Title: Protein content of resting IL-2-maintained mouse cytotoxic T lymphocytes (1 to 257 of 5400)

Mouse CD8+ cytotoxic T lymphocytes were expanded in culture and kept in interleukin-2 without further stimulation or drug treatment. These cells are the untreated reference for experiments on how mitochondrial translation supports T cell killing.

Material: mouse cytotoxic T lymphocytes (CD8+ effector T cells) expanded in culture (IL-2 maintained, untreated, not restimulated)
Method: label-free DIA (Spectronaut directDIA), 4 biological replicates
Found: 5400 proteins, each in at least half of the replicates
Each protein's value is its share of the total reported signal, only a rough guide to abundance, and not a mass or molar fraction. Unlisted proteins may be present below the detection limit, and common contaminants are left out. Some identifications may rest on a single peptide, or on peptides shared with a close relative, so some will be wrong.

Actin, cytoplasmic 1 (Actb) [P60710]: 71000 ppm; Histone H4 (H4c1) [P62806]: 37000 ppm; Histone H2B type 1-F/J/L (H2bc7/H2bc9/H2bc4) [P10853]: 28000 ppm; Glyceraldehyde-3-phosphate dehydrogenase (Gapdh) [P16858]: 22000 ppm; Alpha-enolase (Eno1) [P17182]: 19000 ppm; Histone H2A type 1-F (Hist1h2af) [Q8CGP5]: 18000 ppm; Elongation factor 1-alpha 1 (Eef1a1) [P10126]: 14000 ppm; Granzyme B(G,H) (Gzmb) [P04187]: 14000 ppm; Pyruvate kinase PKM (Pkm) [P52480]: 13000 ppm; Histone H1.3 (H1-3) [P43277]: 12000 ppm; Vimentin (Vim) [P20152]: 12000 ppm; Histone H3.2 (H3c2) [P84228]: 12000 ppm; Fructose-bisphosphate aldolase A (Aldoa) [P05064]: 11000 ppm; Plastin-2 (Lcp1) [Q61233]: 10000 ppm; Heat shock protein HSP 90-beta (Hsp90ab1) [P11499]: 9500 ppm; Heat shock cognate 71 kDa protein (Hspa8) [P63017]: 9400 ppm; Phosphoglycerate kinase 1 (Pgk1) [P09411]: 9300 ppm; L-lactate dehydrogenase A chain (Ldha) [P06151]: 8700 ppm; Tubulin alpha-1A chain (Tuba1a) [P68369]: 7700 ppm; Elongation factor 2 (Eef2) [P58252]: 7700 ppm.
Peptidyl-prolyl cis-trans isomerase A (Ppia) [P17742]: 6700 ppm; Tubulin beta-4B chain (Tubb4b) [P68372]: 6500 ppm; Profilin-1 (Pfn1) [P62962]: 5500 ppm; Myosin-9 (Myh9) [Q8VDD5]: 5300 ppm; Nucleolin (Ncl) [P09405]: 4800 ppm; Nucleophosmin (Npm1) [Q61937]: 4600 ppm; Triosephosphate isomerase (Tpi1) [P17751]: 4300 ppm; Coronin-1A (Coro1a) [O89053]: 4300 ppm; Ubiquitin-ribosomal protein eS31 fusion protein (Rps27a) [P62983]: 3900 ppm; Histone H1.5 (H1-5) [P43276]: 3900 ppm; Cofilin-1 (Cfl1) [P18760]: 3800 ppm; Heat shock protein HSP 90-alpha (Hsp90aa1) [P07901]: 3800 ppm; Transketolase (Tkt) [P40142]: 3500 ppm; Transgelin-2 (Tagln2) [Q9WVA4]: 3500 ppm; Galectin-1 (Lgals1) [P16045]: 3400 ppm; Phosphoglycerate mutase 1 (Pgam1) [Q9DBJ1]: 3400 ppm; Small ribosomal subunit protein uS3 (Rps3) [P62908]: 3200 ppm; Annexin A2 (Anxa2) [P07356]: 3000 ppm; Histone H1.4 (H1-4) [P43274]: 3000 ppm; Annexin A6 (Anxa6) [P14824]: 2900 ppm.
Endoplasmin (Hsp90b1) [P08113]: 2900 ppm; Heterogeneous nuclear ribonucleoproteins A2/B1 (Hnrnpa2b1) [O88569]: 2900 ppm; Eukaryotic initiation factor 4A-I (Eif4a1) [P60843]: 2900 ppm; Endoplasmic reticulum chaperone BiP (Hspa5) [P20029]: 2800 ppm; 14-3-3 protein zeta/delta (Ywhaz) [P63101]: 2800 ppm; Protein disulfide-isomerase A3 (Pdia3) [P27773]: 2700 ppm; Fatty acid synthase (Fasn) [P19096]: 2600 ppm; ATP synthase F(1) complex catalytic subunit beta, mitochondrial (Atp5f1b) [P56480]: 2600 ppm; Small ribosomal subunit protein RACK1 (Rack1) [P68040]: 2500 ppm; Heterogeneous nuclear ribonucleoprotein U (Hnrnpu) [Q8VEK3]: 2400 ppm; GTP-binding nuclear protein Ran (Ran) [P62827]: 2400 ppm; Small ribosomal subunit protein eS4 (Rps4x) [P62702]: 2400 ppm; 60 kDa heat shock protein, mitochondrial (Hspd1) [P63038]: 2300 ppm; Calreticulin (Calr) [P14211]: 2200 ppm; Heterogeneous nuclear ribonucleoprotein K (Hnrnpk) [P61979]: 2200 ppm; 14-3-3 protein epsilon (Ywhae) [P62259]: 2100 ppm; Eukaryotic translation initiation factor 3 subunit A (Eif3a) [P23116]: 2100 ppm; ADP/ATP translocase 2 (Slc25a5) [P51881]: 2100 ppm; ATP synthase F(1) complex subunit alpha, mitochondrial (Atp5f1a) [Q03265]: 2100 ppm; Glucose-6-phosphate isomerase (Gpi) [P06745]: 2100 ppm.
Malate dehydrogenase, mitochondrial (Mdh2) [P08249]: 2100 ppm; Small ribosomal subunit protein eS1 (Rps3a) [P97351]: 2100 ppm; Eukaryotic translation initiation factor 5A-1 (Eif5a) [P63242]: 2100 ppm; Talin-1 (Tln1) [P26039]: 2000 ppm; Nucleoside diphosphate kinase B (Nme2) [Q01768]: 2000 ppm; Transitional endoplasmic reticulum ATPase (Vcp) [Q01853]: 2000 ppm; Large ribosomal subunit protein uL4 (Rpl4) [Q9D8E6]: 2000 ppm; Beta-actin-like protein 2 (Actbl2) [Q8BFZ3]: 1900 ppm; Large ribosomal subunit protein uL3 (Rpl3) [P27659]: 1900 ppm; Small ribosomal subunit protein uS5 (Rps2) [P25444]: 1800 ppm; Clathrin heavy chain 1 (Cltc) [Q68FD5]: 1800 ppm; Heterogeneous nuclear ribonucleoprotein A3 (Hnrnpa3) [Q8BG05]: 1800 ppm; Prothymosin alpha (Ptma) [P26350]: 1800 ppm; Proliferating cell nuclear antigen (Pcna) [P17918]: 1800 ppm; Large ribosomal subunit protein eL6 (Rpl6) [P47911]: 1800 ppm; AHNAK nucleoprotein (desmoyokin) (Ahnak) [E9Q616]: 1800 ppm; Rho GDP-dissociation inhibitor 1 (Arhgdia) [Q99PT1]: 1800 ppm; Large ribosomal subunit protein uL30 (Rpl7) [P14148]: 1700 ppm; Large ribosomal subunit protein uL10 (Rplp0) [P14869]: 1700 ppm; Moesin (Msn) [P26041]: 1700 ppm.
T-complex protein 1 subunit theta (Cct8) [P42932]: 1700 ppm; DNA topoisomerase 2-alpha (Top2a) [Q01320]: 1700 ppm; Histone H1.2 (H1-2) [P15864]: 1700 ppm; Small ribosomal subunit protein uS2 (Rpsa) [P14206]: 1700 ppm; Small ribosomal subunit protein uS13 (Rps18) [P62270]: 1600 ppm; Ubiquitin-like modifier-activating enzyme 1 (Uba1) [Q02053]: 1600 ppm; Rho GDP-dissociation inhibitor 2 (Arhgdib) [Q61599]: 1600 ppm; Tubulin beta-5 chain (Tubb5) [P99024]: 1600 ppm; Granzyme A (Gzma) [P11032]: 1600 ppm; Plectin (Plec) [Q9QXS1]: 1600 ppm; Macrophage migration inhibitory factor (Mif) [P34884]: 1500 ppm; ATP-dependent 6-phosphofructokinase, platelet type (Pfkp) [Q9WUA3]: 1500 ppm; Tubulin alpha-4A chain (Tuba4a) [P68368]: 1500 ppm; 14-3-3 protein gamma (Ywhag) [P61982]: 1500 ppm; Proliferation-associated protein 2G4 (Pa2g4) [P50580]: 1500 ppm; High mobility group protein B1 (Hmgb1) [P63158]: 1500 ppm; High mobility group protein B2 (Hmgb2) [P30681]: 1400 ppm; Elongation factor 1-gamma (Eef1g) [Q9D8N0]: 1400 ppm; Large ribosomal subunit protein eL8 (Rpl7a) [P12970]: 1400 ppm; Actin-related protein 3 (Actr3) [Q99JY9]: 1400 ppm.
Peroxiredoxin-1 (Prdx1) [P35700]: 1400 ppm; Lamin-B1 (Lmnb1) [P14733]: 1400 ppm; T-complex protein 1 subunit gamma (Cct3) [P80318]: 1400 ppm; T-complex protein 1 subunit delta (Cct4) [P80315]: 1400 ppm; Heterogeneous nuclear ribonucleoprotein M (Hnrnpm) [Q9D0E1]: 1400 ppm; Heterogeneous nuclear ribonucleoprotein A1 (Hnrnpa1) [P49312]: 1400 ppm; Myb-binding protein 1A (Mybbp1a) [Q7TPV4]: 1400 ppm; Stress-70 protein, mitochondrial (Hspa9) [P38647]: 1300 ppm; Large ribosomal subunit protein uL2 (Rpl8) [P62918]: 1300 ppm; Actin, cytoplasmic 2 (Actg1) [P63260]: 1300 ppm; T-complex protein 1 subunit beta (Cct2) [P80314]: 1300 ppm; Receptor-type tyrosine-protein phosphatase C (Ptprc) [P06800]: 1300 ppm; Tubulin beta-2A chain (Tubb2a) [Q7TMM9]: 1300 ppm; Alpha-actinin-4 (Actn4) [P57780]: 1200 ppm; Coiled-coil domain-containing protein 159 (Ccdc159) [Q8C963]: 1200 ppm; Adenylyl cyclase-associated protein 1 (Cap1) [P40124]: 1200 ppm; Chloride intracellular channel protein 1 (Clic1) [Q9Z1Q5]: 1200 ppm; Small ribosomal subunit protein eS7 (Rps7) [P62082]: 1200 ppm; Importin subunit beta-1 (Kpnb1) [P70168]: 1200 ppm; T-complex protein 1 subunit alpha (Tcp1) [P11983]: 1100 ppm.
Tropomyosin alpha-3 chain (Tpm3) [P21107]: 1100 ppm; Heterogeneous nuclear ribonucleoprotein L (Hnrnpl) [Q8R081]: 1100 ppm; Bifunctional purine biosynthesis protein ATIC (Atic) [Q9CWJ9]: 1100 ppm; SERPINE1 mRNA-binding protein 1 (Serbp1) [Q9CY58]: 1100 ppm; Stress-induced-phosphoprotein 1 (Stip1) [Q60864]: 1100 ppm; Protein disulfide-isomerase (P4hb) [P09103]: 1100 ppm; Large ribosomal subunit protein uL18 (Rpl5) [P47962]: 1100 ppm; Small ribosomal subunit protein uS4 (Rps9) [Q6ZWN5]: 1100 ppm; Valine--tRNA ligase (Vars1) [Q9Z1Q9]: 1100 ppm; Large ribosomal subunit protein eL13 (Rpl13) [P47963]: 1100 ppm; Multifunctional protein CAD (Cad) [B2RQC6]: 1100 ppm; Polyadenylate-binding protein 1 (Pabpc1) [P29341]: 1100 ppm; D-3-phosphoglycerate dehydrogenase (Phgdh) [Q61753]: 1100 ppm; Large ribosomal subunit protein uL16 (Rpl10) [Q6ZWV3]: 1100 ppm; Thy-1 membrane glycoprotein (Thy1) [P01831]: 1100 ppm; Small ribosomal subunit protein uS9 (Rps16) [P14131]: 1100 ppm; Radixin (Rdx) [P26043]: 1100 ppm; Calnexin (Canx) [P35564]: 1000 ppm; WD repeat-containing protein 1 (Wdr1) [O88342]: 1000 ppm; Proliferation marker protein Ki-67 (Mki67) [E9PVX6]: 1000 ppm.
Small ribosomal subunit protein eS19 (Rps19) [Q9CZX8]: 1000 ppm; Small ribosomal subunit protein eS21 (Rps21) [Q9CQR2]: 1000 ppm; Heat shock 70 kDa protein 4 (Hspa4) [Q61316]: 1000 ppm; T-complex protein 1 subunit eta (Cct7) [P80313]: 1000 ppm; Poly(rC)-binding protein 2 (Pcbp2) [Q61990]: 1000 ppm; Heterogeneous nuclear ribonucleoprotein H (Hnrnph1) [O35737]: 1000 ppm; Small ribosomal subunit protein eS8 (Rps8) [P62242]: 1000 ppm; Parkinson disease protein 7 homolog (Park7) [Q99LX0]: 1000 ppm; T-complex protein 1 subunit epsilon (Cct5) [P80316]: 1000 ppm; Small ribosomal subunit protein uS17 (Rps11) [P62281]: 1000 ppm; Large ribosomal subunit protein uL13 (Rpl13a) [P19253]: 990 ppm; Cytosolic non-specific dipeptidase (Cndp2) [Q9D1A2]: 990 ppm; Serine hydroxymethyltransferase, mitochondrial (Shmt2) [Q9CZN7]: 980 ppm; Aspartate--tRNA ligase, cytoplasmic (Dars1) [Q922B2]: 980 ppm; ATP-dependent RNA helicase DDX39A (Ddx39a) [Q8VDW0]: 980 ppm; T-complex protein 1 subunit zeta (Cct6a) [P80317]: 980 ppm; Cytoplasmic dynein 1 heavy chain 1 (Dync1h1) [Q9JHU4]: 980 ppm; Large ribosomal subunit protein eL30 (Rpl30) [P62889]: 980 ppm; Splicing factor, proline- and glutamine-rich (Sfpq) [Q8VIJ6]: 970 ppm; Small ribosomal subunit protein uS11 (Rps14) [P62264]: 960 ppm.
Extended synaptotagmin-1 (Esyt1) [Q3U7R1]: 960 ppm; Rab GDP dissociation inhibitor beta (Gdi2) [Q61598]: 960 ppm; Large ribosomal subunit protein eL14 (Rpl14) [Q9CR57]: 960 ppm; Leukotriene A-4 hydrolase (Lta4h) [P24527]: 950 ppm; Staphylococcal nuclease domain-containing protein 1 (Snd1) [Q78PY7]: 930 ppm; Small ribosomal subunit protein uS7 (Rps5) [P97461]: 920 ppm; Adenosylhomocysteinase (Ahcy) [P50247]: 920 ppm; 14-3-3 protein theta (Ywhaq) [P68254]: 920 ppm; Large ribosomal subunit protein eL18 (Rpl18) [P35980]: 910 ppm; Aspartate aminotransferase, mitochondrial (Got2) [P05202]: 910 ppm; Elongation factor 1-delta (Eef1d) [P57776]: 900 ppm; Small ribosomal subunit protein eS6 (Rps6) [P62754]: 900 ppm; Nucleolar RNA helicase 2 (Ddx21) [Q9JIK5]: 900 ppm; Ras GTPase-activating-like protein IQGAP1 (Iqgap1) [Q9JKF1]: 900 ppm; Ras-related C3 botulinum toxin substrate 1 (Rac1) [P63001]: 890 ppm; ATP-dependent RNA helicase DDX3X (Ddx3x) [Q62167]: 890 ppm; Probable ATP-dependent RNA helicase DDX17 (Ddx17) [Q501J6]: 870 ppm; Probable ATP-dependent RNA helicase DDX5 (Ddx5) [Q61656]: 870 ppm; Small ribosomal subunit protein uS15 (Rps13) [P62301]: 860 ppm; F-actin-capping protein subunit beta (Capzb) [P47757]: 850 ppm.
Small ribosomal subunit protein eS25 (Rps25) [P62852]: 850 ppm; Heterogeneous nuclear ribonucleoprotein A/B (Hnrnpab) [Q99020]: 850 ppm; DNA replication licensing factor MCM3 (Mcm3) [P25206]: 840 ppm; Polypyrimidine tract-binding protein 1 (Ptbp1) [P17225]: 840 ppm; Bifunctional glutamate/proline--tRNA ligase (Eprs1) [Q8CGC7]: 840 ppm; Large ribosomal subunit protein uL11 (Rpl12) [P35979]: 830 ppm; Large ribosomal subunit protein eL15 (Rpl15) [Q9CZM2]: 830 ppm; ERO1-like protein alpha (Ero1a) [Q8R180]: 830 ppm; Large ribosomal subunit protein eL31 (Rpl31) [P62900]: 820 ppm; Large ribosomal subunit protein uL5 (Rpl11) [Q9CXW4]: 820 ppm; Thioredoxin (Txn) [P10639]: 810 ppm; Large ribosomal subunit protein eL22 (Rpl22) [P67984]: 810 ppm; Dihydropyrimidinase-related protein 2 (Dpysl2) [O08553]: 810 ppm; Large ribosomal subunit protein uL6 (Rpl9) [P51410]: 800 ppm; Large ribosomal subunit protein eL27 (Rpl27) [P61358]: 790 ppm; Large ribosomal subunit protein uL1 (Rpl10a) [P53026]: 790 ppm; Small ribosomal subunit protein eS12 (Rps12) [P63323]: 790 ppm; Actin-related protein 2/3 complex subunit 2 (Arpc2) [Q9CVB6]: 790 ppm; Dolichyl-diphosphooligosaccharide--protein glycosyltransferase subunit 1 (Rpn1) [Q91YQ5]: 790 ppm; Heterogeneous nuclear ribonucleoprotein F (Hnrnpf) [Q9Z2X1]: 780 ppm.
Aconitate hydratase, mitochondrial (Aco2) [Q99KI0]: 770 ppm; Trifunctional purine biosynthetic protein adenosine-3 (Gart) [Q64737]: 770 ppm; Fermitin family homolog 3 (Fermt3) [Q8K1B8]: 760 ppm; Monofunctional C1-tetrahydrofolate synthase, mitochondrial (Mthfd1l) [Q3V3R1]: 750 ppm; Large ribosomal subunit protein eL33 (Rpl35a) [O55142]: 750 ppm; Large ribosomal subunit protein uL14 (Rpl23) [P62830]: 740 ppm; Gamma-enolase (Eno2) [P17183]: 730 ppm; U5 small nuclear ribonucleoprotein 200 kDa helicase (Snrnp200) [Q6P4T2]: 730 ppm; Pre-mRNA-processing-splicing factor 8 (Prpf8) [Q99PV0]: 730 ppm; Nucleoside diphosphate kinase A (Nme1) [P15532]: 730 ppm; Phosphoserine aminotransferase (Psat1) [Q99K85]: 720 ppm; Core histone macro-H2A.1 (Macroh2a1) [Q9QZQ8]: 720 ppm; Glycine--tRNA ligase (Gars1) [Q9CZD3]: 720 ppm; GTPase IMAP family member 4 (Gimap4) [Q99JY3]: 720 ppm; Acidic leucine-rich nuclear phosphoprotein 32 family member A (Anp32a) [O35381]: 720 ppm; H-2 class I histocompatibility antigen, K-B alpha chain (H2-K1) [P01901]: 720 ppm; Eukaryotic translation initiation factor 3 subunit B (Eif3b) [Q8JZQ9]: 720 ppm; Solute carrier family 25 member 3 (Slc25a3) [Q8VEM8]: 710 ppm; Small ribosomal subunit protein uS12 (Rps23) [P62267]: 710 ppm; Non-POU domain-containing octamer-binding protein (Nono) [Q99K48]: 710 ppm.
ATP-dependent RNA helicase A (Dhx9) [O70133]: 710 ppm; DNA replication licensing factor MCM2 (Mcm2) [P97310]: 700 ppm; Large ribosomal subunit protein uL23 (Rpl23a) [P62751]: 700 ppm; DNA replication licensing factor MCM6 (Mcm6) [P97311]: 700 ppm; Large ribosomal subunit protein P2 (Rplp2) [P99027]: 690 ppm; Large ribosomal subunit protein eL20 (Rpl18a) [P62717]: 690 ppm; Small ribosomal subunit protein uS8 (Rps15a) [P62245]: 690 ppm; Poly(rC)-binding protein 1 (Pcbp1) [P60335]: 690 ppm; Large ribosomal subunit protein uL24 (Rpl26) [P61255]: 690 ppm; Peptidyl-prolyl cis-trans isomerase B (Ppib) [P24369]: 680 ppm; Eukaryotic translation initiation factor 2 subunit 1 (Eif2s1) [Q6ZWX6]: 680 ppm; Non-selective voltage-gated ion channel VDAC1 (Vdac1) [Q60932]: 670 ppm; Large ribosomal subunit protein eL28 (Rpl28) [P41105]: 670 ppm; Myosin light polypeptide 6 (Myl6) [Q60605]: 670 ppm; Serine/arginine-rich splicing factor 1 (Srsf1) [Q6PDM2]: 660 ppm; Coactosin-like protein (Cotl1) [Q9CQI6]: 660 ppm; Protein SET (Set) [Q9EQU5]: 660 ppm; Septin-9 (Septin9) [Q80UG5]: 660 ppm; Actin-related protein 2 (Actr2) [P61161]: 650 ppm; Actin-related protein 2/3 complex subunit 1B (Arpc1b) [Q9WV32]: 650 ppm.
H-2 class I histocompatibility antigen, D-B alpha chain (H2-D1) [P01899]: 640 ppm; Small ribosomal subunit protein uS10 (Rps20) [P60867]: 640 ppm; Proteasome activator complex subunit 1 (Psme1) [P97371]: 640 ppm; Programmed cell death 6-interacting protein (Pdcd6ip) [Q9WU78]: 640 ppm; Malate dehydrogenase, cytoplasmic (Mdh1) [P14152]: 640 ppm; DNA (cytosine-5)-methyltransferase 1 (Dnmt1) [P13864]: 640 ppm; Integrin alpha-L (Itgal) [P24063]: 630 ppm; 10 kDa heat shock protein, mitochondrial (Hspe1) [Q64433]: 630 ppm; Ezrin (Ezr) [P26040]: 630 ppm; DNA replication licensing factor MCM7 (Mcm7) [Q61881]: 630 ppm; Activated RNA polymerase II transcriptional coactivator p15 (Sub1) [P11031]: 630 ppm; DNA replication licensing factor MCM5 (Mcm5) [P49718]: 630 ppm; Acidic leucine-rich nuclear phosphoprotein 32 family member B (Anp32b) [Q9EST5]: 620 ppm; Inosine-5'-monophosphate dehydrogenase 2 (Impdh2) [P24547]: 620 ppm; C-1-tetrahydrofolate synthase, cytoplasmic (Mthfd1) [Q922D8]: 620 ppm; Protein arginine N-methyltransferase 1 (Prmt1) [Q9JIF0]: 620 ppm; SH3 domain-binding glutamic acid-rich-like protein 3 (Sh3bgrl3) [Q91VW3]: 610 ppm.

Cytoskeletal actin, histones and glycolytic enzymes such as GAPDH, enolase, pyruvate kinase and lactate dehydrogenase A rank near the top. This fits proliferating effector cells that rely heavily on glycolysis. Granzyme B, the serine protease that cytotoxic lymphocytes deliver into target cells, is among the most abundant proteins, as expected for armed killer cells.